KATNIP – Katanin-interacting protein, Homo sapiens [O60303]

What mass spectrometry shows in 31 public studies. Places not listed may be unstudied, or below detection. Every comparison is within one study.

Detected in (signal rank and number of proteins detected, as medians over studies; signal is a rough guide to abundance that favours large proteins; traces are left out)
• AsPC-1 cells | #590 of 6700 (1 study)
• SW1990 cells | #1200 of 7000 (1 study)
• D283 Med cells | #2900 of 9600 (1 study)
• U937 cells | #2500 of 4400 (1 study)
• mesenchymal stem cells | #3900 of 6900 (2 studies, 2900 to 4900)
• skin organoid epidermis | #4000 of 7100 (1 study)
• kidney tubular epithelial cells | #5100 of 9200 (1 study)
• valve interstitial cells | #5200 of 7600 (1 study)
• HaCaT cells | #5600 of 8400 (1 study)
• Merkel cell carcinoma xenograft tumor (Homo sapiens with Mus musculus) | #6800 of 11000 (1 study)
• LS180 cells | #7300 of 11000 (1 study)

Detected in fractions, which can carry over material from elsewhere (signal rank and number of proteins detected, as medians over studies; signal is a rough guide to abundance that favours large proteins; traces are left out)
• MCF-12F cells, mitochondria | #270 of 2100 (1 study)
• T47D cells, mitochondria | #390 of 2100 (1 study)
• MDA-MB-231 cells, mitochondria | #430 of 2100 (1 study)

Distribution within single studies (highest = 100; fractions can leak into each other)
• AsPC-1 cells 100, MIA PaCa-2 cells 54, SW1990 cells 51, PANC-1 cells 1

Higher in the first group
• differentiation day 3 (72 h) vs proliferating myoblasts (day -1), in immortalized human KM155C25 skeletal muscle satellite cells: 1.8-fold (n=3)
• 2% DMSO vs N2B27 medium without DMSO, in human naive pluripotent stem cells differentiated in 2D culture toward trophectoderm: 2-fold

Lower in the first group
• STIL vs FOXJ1-negative epithelium, in laser-microdissected epithelial cells from human fallopian tube lesions and high-grade serous carcinoma: 1.6-fold (n=8)
• CB039 (24 h) vs DMSO, in human HCT-116 colon cancer cells: 1.9-fold (n=4)
• CB093 (24 h) vs DMSO, in human HCT-116 colon cancer cells: 1.7-fold (n=4)
• FLAG-UPF3A overexpression vs wild type, in human HEK293 cells: quantified only in wild type (n=4)
• DMAG-17 (3 days) vs untreated, in proliferative early-passage human IMR90 lung fibroblasts: 1.6-fold (n=3)
• day 17 of differentiation vs day 0 iPSCs, in human Ff-I01 iPSCs differentiated into hepatocyte-like cells in 2D culture: 4.3-fold (n=2)
• day 21 of differentiation vs day 0 iPSCs, in human Ff-I01 iPSCs differentiated into hepatocyte-like cells in 2D culture: 3.9-fold (n=3)
• 5 uM brequinar (24 h) vs DMSO, in human PaTu-8988T pancreatic cancer cells: 1.7-fold (n=3)
• 48 h after enzymatic dissociation vs undissociated monolayer, in human induced pluripotent stem cell-derived retinal pigment epithelium monolayers: 1.4-fold (n=3)
• hypoxia vs normoxia, both at pH 6.4, in human SW1222 colorectal cancer cells: 1.8-fold (n=3)
• acidic pH 6.4 vs pH 7.4, both in hypoxia, in human SW1222 colorectal cancer cells: 1.6-fold (n=3)

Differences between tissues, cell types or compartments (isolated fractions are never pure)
• FOXJ1-positive vs FOXJ1-negative epithelium, in laser-microdissected epithelial cells from human fallopian tube lesions and high-grade serous carcinoma: 2.5-fold higher (n=25)

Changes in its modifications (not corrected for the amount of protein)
• S1163 phosphorylation (O60303): 10% serum (10 min) vs untreated, in human DLD-1 cells: 3.8-fold higher (n=4)
• S1163 phosphorylation (O60303): 10% serum (10 min) vs untreated, in human HaCaT cells: 12-fold lower (n=4)
• S1306 phosphorylation (O60303): 10% serum (10 min) vs untreated, in human DLD-1 cells: 33-fold higher (n=4)
• S185 phosphorylation (O60303): 10% serum (10 min) vs untreated, in human BT-474 cells: 14-fold lower (n=4)
• S185 phosphorylation (O60303): 10% serum (10 min) vs untreated, in human DLD-1 cells: 9.1-fold higher (n=4)
• S185 phosphorylation (O60303): 10% serum (10 min) vs untreated, in human HaCaT cells: 11-fold higher (n=4)
• S368 phosphorylation (O60303): 30 min anti-IgM stimulation vs unstimulated, both with DMSO solvent, in human BL-2 Burkitt lymphoma cells: 1.4-fold higher (n=2)
• S368 phosphorylation (O60303): 10% serum (10 min) vs untreated, in human cardiac myocytes (HCM) in culture: 1.8-fold higher (n=4)
• S368 phosphorylation (O60303): 10% serum (10 min) vs untreated, in human DLD-1 cells: 1.9-fold higher (n=4)
• S368 phosphorylation (O60303): 10% serum (10 min) vs untreated, in human ML-1 cells: 1.7-fold higher (n=4)
• S368 phosphorylation (O60303): cisplatin for 24 h vs untreated, V5 control cells, in human OVCAR5 ovarian cancer cells: 2.3-fold higher (n=4)
• S453 phosphorylation (O60303): 2 µM rosiglitazone vs solvent control, in differentiated human SGBS adipocytes at day 12: 2.3-fold lower (n=4)
• S453 phosphorylation (O60303): differentiated adipocytes (solvent) vs preadipocytes, in differentiated human SGBS adipocytes at day 12 vs human SGBS preadipocytes: 1.8-fold higher (n=4)
• S691 phosphorylation (O60303): bFGF (50 ng/ml, 5 min) vs PBS, both with Prostetin pretreatment, in human D425 medulloblastoma cells: 1.3-fold higher (n=3)
• S691 phosphorylation (O60303): 10% serum (10 min) vs untreated, in human DLD-1 cells: 4-fold higher (n=4)
• S691 phosphorylation (O60303): 10% serum (10 min) vs untreated, in human HaCaT cells: 1.9-fold higher (n=4)
• S691 phosphorylation (O60303): 10% serum (10 min) vs untreated, in human ML-1 cells: 1.6-fold higher (n=4)
• S691 phosphorylation (O60303): cisplatin for 24 h vs untreated, V5-CT45 cells, in human OVCAR5 ovarian cancer cells: quantified only in CT45 untreated (n=4)
• S758 phosphorylation (O60303): 10% serum (10 min) vs untreated, in human ML-1 cells: 5.7-fold lower (n=4)
• S758 phosphorylation (O60303): vvDD-IL2 vaccinia virus infection vs mock, in human PANC-1 pancreatic carcinoma cells: 1.4-fold lower (n=4)
• S777 phosphorylation (O60303): 4 days vs 0 min of differentiation, in human pluripotent stem cells differentiating into cerebral organoids: 1.7-fold lower (n=4)
• S777 phosphorylation (O60303): 8 days vs 0 min of differentiation, in human pluripotent stem cells differentiating into cerebral organoids: 2.2-fold lower (n=4)
• S790 phosphorylation (O60303): 10% serum (10 min) vs untreated, in human BT-474 cells: 4.4-fold higher (n=4)
• S790 phosphorylation (O60303): 10% serum (10 min) vs untreated, in human cardiac myocytes (HCM) in culture: 4.2-fold higher (n=4)
• S790 phosphorylation (O60303): 10% serum (10 min) vs untreated, in human DLD-1 cells: 90-fold higher (n=4)
• S790 phosphorylation (O60303): 10% serum (10 min) vs untreated, in human HaCaT cells: 14-fold higher (n=4)
• S790 phosphorylation (O60303): 10% serum (10 min) vs untreated, in human HepG2 cells: 6.1-fold higher (n=4)
• S790 phosphorylation (O60303): erdafitinib-resistant vs parental, in human JMSU1 bladder cancer cells: 2.6-fold higher (n=3)
• S790 phosphorylation (O60303): 10% serum (10 min) vs untreated, in human ML-1 cells: 9.7-fold higher (n=4)
• T258 phosphorylation (O60303): 10% serum (10 min) vs untreated, in human DLD-1 cells: 14-fold higher (n=4)
• T455 phosphorylation (O60303): okadaic acid vs untreated, in human retinal pigment epithelial cells: 1.3-fold lower (n=3)